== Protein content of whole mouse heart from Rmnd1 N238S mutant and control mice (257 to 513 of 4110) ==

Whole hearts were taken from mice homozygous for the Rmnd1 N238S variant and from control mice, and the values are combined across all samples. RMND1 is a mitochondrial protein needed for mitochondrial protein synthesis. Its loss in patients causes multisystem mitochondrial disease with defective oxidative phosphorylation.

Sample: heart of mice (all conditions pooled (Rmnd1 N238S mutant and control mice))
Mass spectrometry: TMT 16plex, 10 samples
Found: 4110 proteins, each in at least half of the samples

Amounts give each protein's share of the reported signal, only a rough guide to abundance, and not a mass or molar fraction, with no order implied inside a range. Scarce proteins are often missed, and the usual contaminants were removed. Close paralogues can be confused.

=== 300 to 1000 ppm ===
symbol	accession	protein
Aars1	Q8BGQ7	Alanine--tRNA ligase, cytoplasmic
Abce1	P61222	ATP-binding cassette sub-family E member 1
Acaa1a	Q921H8	3-ketoacyl-CoA thiolase A, peroxisomal
Acacb	E9Q4Z2	Acetyl-CoA carboxylase 2
Acad8	Q9D7B6	Isobutyryl-CoA dehydrogenase, mitochondrial
Acadsb	Q9DBL1	Short/branched chain specific acyl-CoA dehydrogenase, mitochondrial
Aco1	P28271	Cytoplasmic aconitate hydratase
Acsf2	Q8VCW8	Medium-chain acyl-CoA ligase ACSF2, mitochondrial
Acss1	Q99NB1	Acetyl-coenzyme A synthetase 2-like, mitochondrial
Actn1	Q7TPR4	Alpha-actinin-1
Adh5	P28474	Alcohol dehydrogenase class-3
Adprhl1	Q8BGK2	Inactive ADP-ribosyltransferase ARH2
Adss1	P28650	Adenylosuccinate synthetase isozyme 1
Ak2	Q9WTP6	Adenylate kinase 2, mitochondrial
Ak3	Q9WTP7	GTP:AMP phosphotransferase AK3, mitochondrial
Akap12	Q9WTQ5	A-kinase anchor protein 12
Akr1b1	P45376	Aldo-keto reductase family 1 member B1
Aldh1l2	Q8K009	Mitochondrial 10-formyltetrahydrofolate dehydrogenase
Aldh5a1	Q8BWF0	Succinate-semialdehyde dehydrogenase, mitochondrial
Aldh6a1	Q9EQ20	Methylmalonate-semialdehyde/malonate-semialdehyde dehydrogenase [acylating], mitochondrial
Ank2	Q8C8R3	Ankyrin-2
Ank3	G5E8K5	Ankyrin-3
Anxa1	P10107	Annexin A1
Anxa5	P48036	Annexin A5
Apoa1	Q00623	Apolipoprotein A-I
Apoa4	P06728	Apolipoprotein A-IV
Apool	Q78IK4	MICOS complex subunit Mic27
Arhgdia	Q99PT1	Rho GDP-dissociation inhibitor 1
Arpc2	Q9CVB6	Actin-related protein 2/3 complex subunit 2
Atad3a	Q925I1	ATPase family AAA domain-containing protein 3A
Atp1a2	Q6PIE5	Sodium/potassium-transporting ATPase subunit alpha-2
Atp1b1	P14094	Sodium/potassium-transporting ATPase subunit beta-1
Atp5f1d	Q9D3D9	ATP synthase F(1) complex subunit delta, mitochondrial
Atp5me	Q06185	ATP synthase F(0) complex subunit e, mitochondrial
Atp5mg	Q9CPQ8	ATP synthase F(0) complex subunit g, mitochondrial
Atp5mj	P56379	ATP synthase F(0) complex subunit j, mitochondrial
Bag3	Q9JLV1	BAG family molecular chaperone regulator 3
Banf1	O54962	Barrier-to-autointegration factor
Bcam	Q9R069	Basal cell adhesion molecule
Bcat2	O35855	Branched-chain-amino-acid aminotransferase, mitochondrial
C1qbp	O35658	Complement component 1 Q subcomponent-binding protein, mitochondrial
Cacna2d1	O08532	Voltage-dependent calcium channel subunit alpha-2/delta-1
Calm3/Calm2/Calm1	P0DP28	Calmodulin-3
Calu	O35887	Calumenin
Cand2	Q6ZQ73	Cullin-associated NEDD8-dissociated protein 2
Cap2	Q9CYT6	Adenylyl cyclase-associated protein 2
Capza2	P47754	F-actin-capping protein subunit alpha-2
Capzb	P47757	F-actin-capping protein subunit beta
Casq2	O09161	Calsequestrin-2
Cat	P24270	Catalase
Cav1	P49817	Caveolin-1
Cavin2	Q63918	Caveolae-associated protein 2
Cct5	P80316	T-complex protein 1 subunit epsilon
Cct7	P80313	T-complex protein 1 subunit eta
Cct8	P42932	T-complex protein 1 subunit theta
Cd36	Q08857	Platelet glycoprotein 4
Cdh13	Q9WTR5	Cadherin-13
Cdh2	P15116	Cadherin-2
Ces1c	P23953	Carboxylesterase 1C
Cfh	P06909	Complement factor H
Chchd3	Q9CRB9	MICOS complex subunit Mic19
Cisd1	Q91WS0	CDGSH iron-sulfur domain-containing protein 1
Ckap4	Q8BMK4	Cytoskeleton-associated protein 4
Ckap5	A2AGT5	Cytoskeleton-associated protein 5
Col6a1	Q04857	Collagen alpha-1(VI) chain
Col6a2	Q02788	Collagen alpha-2(VI) chain
Copa	Q8CIE6	Coatomer subunit alpha
Copb1	Q9JIF7	Coatomer subunit beta
Coq8a	Q60936	Atypical kinase COQ8A, mitochondrial
Coq9	Q8K1Z0	Ubiquinone biosynthesis protein COQ9, mitochondrial
Cox7a1	P56392	Cytochrome c oxidase subunit 7A1, mitochondrial
Cox7a2	P48771	Cytochrome c oxidase subunit 7A2, mitochondrial
Cpt1a	P97742	Carnitine O-palmitoyltransferase 1, liver isoform
Crip2	Q9DCT8	Cysteine-rich protein 2
Ctsd	P18242	Cathepsin D
Cyb5r3	Q9DCN2	NADH-cytochrome b5 reductase 3
Dars1	Q922B2	Aspartate--tRNA ligase, cytoplasmic
Dbt	P53395	Lipoamide acyltransferase component of branched-chain alpha-keto acid dehydrogenase complex, mitochondrial
Dctn1	O08788	Dynactin subunit 1
Ddb1	Q3U1J4	DNA damage-binding protein 1
Dhrs4	Q99LB2	Dehydrogenase/reductase SDR family member 4
Dnaja2	Q9QYJ0	DnaJ homolog subfamily A member 2
Dnm1l	Q8K1M6	Dynamin-1-like protein
Dpysl2	O08553	Dihydropyrimidinase-related protein 2
Dpysl3	Q62188	Dihydropyrimidinase-related protein 3
Dsg2	O55111	Desmoglein-2
Dstn	Q9R0P5	Destrin
Dync1li1	Q8R1Q8	Cytoplasmic dynein 1 light intermediate chain 1
Eci2	Q9WUR2	Enoyl-CoA delta isomerase 2
Ecpas	Q6PDI5	Proteasome adapter and scaffold protein ECM29
Eef1b	O70251	Elongation factor 1-beta
Ehd1	Q9WVK4	EH domain-containing protein 1
Eif3a	P23116	Eukaryotic translation initiation factor 3 subunit A
Eif3b	Q8JZQ9	Eukaryotic translation initiation factor 3 subunit B
Eif3c	Q8R1B4	Eukaryotic translation initiation factor 3 subunit C
Eif4a2	P10630	Eukaryotic initiation factor 4A-II
Epb41	P48193	Protein 4.1
Fabp5	Q05816	Fatty acid-binding protein 5
Fam162a	Q9D6U8	Protein FAM162A
Fgg	Q8VCM7	Fibrinogen gamma chain
Fkbp4	P30416	Peptidyl-prolyl cis-trans isomerase FKBP4
Fus	P56959	RNA-binding protein FUS
Fyco1	Q8VDC1	FYVE and coiled-coil domain-containing protein 1
Gcn1	E9PVA8	Stalled ribosome sensor GCN1
Gfm1	Q8K0D5	Elongation factor G, mitochondrial
Glg1	Q61543	Golgi apparatus protein 1
Glud1	P26443	Glutamate dehydrogenase 1, mitochondrial
Gpd1	P13707	Glycerol-3-phosphate dehydrogenase [NAD(+)], cytoplasmic
Gpx1	P11352	Glutathione peroxidase 1
Gsn	P13020	Gelsolin
Gstp1/Gstp2	P19157	Glutathione S-transferase P 1
H1-2	P15864	Histone H1.2
H2bc7/H2bc3/H2bc12/…	P10853	Histone H2B type 1-F/J/L
Hdlbp	Q8VDJ3	Vigilin
Hnrnpa2b1	O88569	Heterogeneous nuclear ribonucleoproteins A2/B1
Hnrnpc	Q9Z204	Heterogeneous nuclear ribonucleoproteins C1/C2
Hnrnpd	Q60668	Heterogeneous nuclear ribonucleoprotein D0
Hnrnph1	O35737	Heterogeneous nuclear ribonucleoprotein H
Hnrnpk	P61979	Heterogeneous nuclear ribonucleoprotein K
Hnrnpl	Q8R081	Heterogeneous nuclear ribonucleoprotein L
Hnrnpm	Q9D0E1	Heterogeneous nuclear ribonucleoprotein M
Hnrnpul2	Q00PI9	Heterogeneous nuclear ribonucleoprotein U-like protein 2
Hsd17b10	O08756	3-hydroxyacyl-CoA dehydrogenase type-2
Hsd17b4	P51660	Peroxisomal multifunctional enzyme type 2
Hspa4l	P48722	Heat shock 70 kDa protein 4L
Hspb1	P14602	Heat shock protein beta-1
Hspe1	Q64433	10 kDa heat shock protein, mitochondrial
Huwe1	Q7TMY8	E3 ubiquitin-protein ligase HUWE1
Iars2	Q8BIJ6	Isoleucine--tRNA ligase, mitochondrial
Idh1	O88844	Isocitrate dehydrogenase [NADP] cytoplasmic
Idh3g	P70404	Isocitrate dehydrogenase [NAD] subunit gamma 1, mitochondrial
Igf2r	Q07113	Cation-independent mannose-6-phosphate receptor
Ilk	O55222	Scaffold protein ILK
Iqgap1	Q9JKF1	Ras GTPase-activating-like protein IQGAP1
Ivd	Q9JHI5	Isovaleryl-CoA dehydrogenase, mitochondrial
Jph2	Q9ET78	Junctophilin-2
Kpnb1	P70168	Importin subunit beta-1
Lap3	Q9CPY7	Cytosol aminopeptidase
Limch1	Q3UH68	LIM and calponin homology domains-containing protein 1
Lta4h	P24527	Leukotriene A-4 hydrolase
Mccc1	Q99MR8	Methylcrotonoyl-CoA carboxylase subunit alpha, mitochondrial
Mccc2	Q3ULD5	Methylcrotonoyl-CoA carboxylase beta chain, mitochondrial
Mpi	Q924M7	Mannose-6-phosphate isomerase
Mrps15	Q9DC71	Small ribosomal subunit protein uS15m
Mtch2	Q791V5	Mitochondrial carrier homolog 2
Nceh1	Q8BLF1	Neutral cholesterol ester hydrolase 1
Ncl	P09405	Nucleolin
Ndufa4	Q62425	Cytochrome c oxidase subunit NDUFA4
Ndufa7	Q9Z1P6	NADH dehydrogenase [ubiquinone] 1 alpha subcomplex subunit 7
Ndufa8	Q9DCJ5	NADH dehydrogenase [ubiquinone] 1 alpha subcomplex subunit 8
Ndufa9	Q9DC69	NADH dehydrogenase [ubiquinone] 1 alpha subcomplex subunit 9, mitochondrial
Ndufb10	Q9DCS9	NADH dehydrogenase [ubiquinone] 1 beta subcomplex subunit 10
Ndufb11	O09111	NADH dehydrogenase [ubiquinone] 1 beta subcomplex subunit 11, mitochondrial
Ndufb5	Q9CQH3	NADH dehydrogenase [ubiquinone] 1 beta subcomplex subunit 5, mitochondrial
Ndufb7	Q9CR61	NADH dehydrogenase [ubiquinone] 1 beta subcomplex subunit 7
Ndufb8	Q9D6J5	NADH dehydrogenase [ubiquinone] 1 beta subcomplex subunit 8, mitochondrial
Ndufc2	Q9CQ54	NADH dehydrogenase [ubiquinone] 1 subunit C2
Ndufs4	Q9CXZ1	NADH dehydrogenase [ubiquinone] iron-sulfur protein 4, mitochondrial
Ndufs8	Q8K3J1	NADH dehydrogenase [ubiquinone] iron-sulfur protein 8, mitochondrial
Npepps	Q11011	Puromycin-sensitive aminopeptidase
Numa1	E9Q7G0	Nuclear mitotic apparatus protein 1
PA2G4	Q9UQ80	Proliferation-associated protein 2G4
Paics	Q9DCL9	Bifunctional phosphoribosylaminoimidazole carboxylase/phosphoribosylaminoimidazole succinocarboxamide synthetase
Palld	Q9ET54	Palladin
Parvb	Q9ES46	Beta-parvin
Pcca	Q91ZA3	Propionyl-CoA carboxylase alpha chain, mitochondrial
Pccb	Q99MN9	Propionyl-CoA carboxylase beta chain, mitochondrial
Pdcd6ip	Q9WU78	Programmed cell death 6-interacting protein
Pdhx	Q8BKZ9	Pyruvate dehydrogenase protein X component, mitochondrial
Pdia3	P27773	Protein disulfide-isomerase A3
Pebp1	P70296	Phosphatidylethanolamine-binding protein 1
Pfn1	P62962	Profilin-1
Pgam2	O70250	Phosphoglycerate mutase 2
Phb1	P67778	Prohibitin 1
Phb2	O35129	Prohibitin-2
Plaa	P27612	Phospholipase A-2-activating protein
Plg	P20918	Plasminogen
Ppa2	Q91VM9	Inorganic pyrophosphatase 2, mitochondrial
Ppp2r1a	Q76MZ3	Serine/threonine-protein phosphatase 2A 65 kDa regulatory subunit A alpha isoform
Prdx2	Q61171	Peroxiredoxin-2
Prdx3	P20108	Thioredoxin-dependent peroxide reductase, mitochondrial
Prdx5	P99029	Peroxiredoxin-5, mitochondrial
Prdx6	O08709	Peroxiredoxin-6
Prep	Q9QUR6	Prolyl endopeptidase
Prpf8	Q99PV0	Pre-mRNA-processing-splicing factor 8
Psma1	Q9R1P4	Proteasome subunit alpha type-1
Psmc1	P62192	26S proteasome regulatory subunit 4
Psmc2	P46471	26S proteasome regulatory subunit 7
Psmc3	O88685	26S proteasome regulatory subunit 6A
Psmc4	P54775	26S proteasome regulatory subunit 6B
Psmc5	P62196	26S proteasome regulatory subunit 8
Psmd1	Q3TXS7	26S proteasome non-ATPase regulatory subunit 1
Psmd12	Q9D8W5	26S proteasome non-ATPase regulatory subunit 12
Psmd13	Q9WVJ2	26S proteasome non-ATPase regulatory subunit 13
Psmd2	Q8VDM4	26S proteasome non-ATPase regulatory subunit 2
Rab1a	P62821	Ras-related protein Rab-1A
Rars1	Q9D0I9	Arginine--tRNA ligase, cytoplasmic
Rnh1	Q91VI7	Ribonuclease inhibitor
Rock2	P70336	Rho-associated protein kinase 2
Rpl13	P47963	Large ribosomal subunit protein eL13
Rpl17	Q9CPR4	Large ribosomal subunit protein uL22
Rpl35a	O55142	Large ribosomal subunit protein eL33
Rpl4	Q9D8E6	Large ribosomal subunit protein uL4
Rpl5	P47962	Large ribosomal subunit protein uL18
Rpl7a	P12970	Large ribosomal subunit protein eL8
Rps12	P63323	Small ribosomal subunit protein eS12
Rps3	P62908	Small ribosomal subunit protein uS3
Rps4x	P62702	Small ribosomal subunit protein eS4
Rrbp1	Q99PL5	Ribosome-binding protein 1
Rsu1	Q01730	Ras suppressor protein 1
Rtn4	Q99P72	Reticulon-4
Scp2	P32020	Sterol carrier protein 2
Sec31a	Q3UPL0	Protein transport protein Sec31A
Serbp1	Q9CY58	SERPINE1 mRNA-binding protein 1
Serpinb6	Q60854	Serpin B6
Slc16a1	P53986	Monocarboxylate transporter 1
Slc25a13	Q9QXX4	Electrogenic aspartate/glutamate antiporter SLC25A13, mitochondrial
Slc25a5	P51881	ADP/ATP translocase 2
Slk	O54988	STE20-like serine/threonine-protein kinase
Smc1a	Q9CU62	Structural maintenance of chromosomes protein 1A
Snd1	Q78PY7	Staphylococcal nuclease domain-containing protein 1
Sod2	P09671	Superoxide dismutase [Mn], mitochondrial
St13	Q99L47	Hsc70-interacting protein
Stip1	Q60864	Stress-induced-phosphoprotein 1
Svil	Q8K4L3	Supervillin
Synpo2	Q91YE8	Synaptopodin-2
Synpo2l	Q8BWB1	Synaptopodin 2-like protein
Tagln2	Q9WVA4	Transgelin-2
Tcp1	P11983	T-complex protein 1 subunit alpha
Tfam	P40630	Transcription factor A, mitochondrial
Tfrc	Q62351	Transferrin receptor protein 1
Tgm2	P21981	Protein-glutamine gamma-glutamyltransferase 2
Thbs1	P35441	Thrombospondin-1
Timm44	O35857	Mitochondrial import inner membrane translocase subunit TIM44
Tjp1	P39447	Tight junction protein 1
Tkt	P40142	Transketolase
Tmpo	Q61029	Lamina-associated polypeptide 2, isoforms beta/delta/epsilon/gamma
Tomm70	Q9CZW5	Mitochondrial import receptor subunit TOM70
Top2b	Q64511	DNA topoisomerase 2-beta
Tpm2	P58774	Tropomyosin beta chain
Tpr	F6ZDS4	Nucleoprotein TPR
Trap1	Q9CQN1	Heat shock protein 75 kDa, mitochondrial
Ubr4	A2AN08	E3 ubiquitin-protein ligase UBR4
Ugp2	Q91ZJ5	UTP--glucose-1-phosphate uridylyltransferase
Uqcrh	P99028	Cytochrome b-c1 complex subunit 6, mitochondrial
Usp9x	P70398	Ubiquitin carboxyl-terminal hydrolase 9X
Vapb	Q9QY76	Vesicle-associated membrane protein-associated protein B
Vps13c	Q8BX70	Intermembrane lipid transfer protein VPS13C
Vps35	Q9EQH3	Vacuolar protein sorting-associated protein 35
Vwa5a	Q99KC8	von Willebrand factor A domain-containing protein 5A
Vwf	Q8CIZ8	von Willebrand factor
Wdr1	O88342	WD repeat-containing protein 1
Xpo1	Q6P5F9	Exportin-1
Ywhag	P61982	14-3-3 protein gamma
Ywhah	P68510	14-3-3 protein eta
Ywhaq	P68254	14-3-3 protein theta
Ywhaz	P63101	14-3-3 protein zeta/delta